**Mouse brain metabolites four days after 11 Gy total-body irradiation versus unirradiated controls (negative-ion LC-MS)**

Saline-infused mice received 11 Gy of cesium-137 gamma radiation in two fractions three hours apart, or were left unirradiated. Brains were collected four days later and profiled by reversed-phase LC-MS in negative ion mode. A dose this high is lethal without bone marrow rescue and causes systemic stress beyond the brain itself.

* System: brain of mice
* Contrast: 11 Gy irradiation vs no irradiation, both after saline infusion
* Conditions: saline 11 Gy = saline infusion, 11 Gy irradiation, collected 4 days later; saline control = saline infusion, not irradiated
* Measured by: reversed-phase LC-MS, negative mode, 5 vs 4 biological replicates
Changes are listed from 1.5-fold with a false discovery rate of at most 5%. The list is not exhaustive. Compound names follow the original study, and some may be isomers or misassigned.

Of 101 compounds compared, 1 was higher and 2 lower in “saline 11 Gy” than in “saline control”.

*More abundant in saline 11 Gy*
Adenine: 1.9-fold, 5/5 agree.

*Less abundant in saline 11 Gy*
Anthranilic acid: 2.2-fold, 5/5 agree; Citric acid: 1.8-fold, 5/5 agree.

Adenine is higher after irradiation, in line with increased purine salvage. Citrate, a tricarboxylic acid cycle intermediate, is lower. Anthranilic acid, a tryptophan breakdown product, is also lower.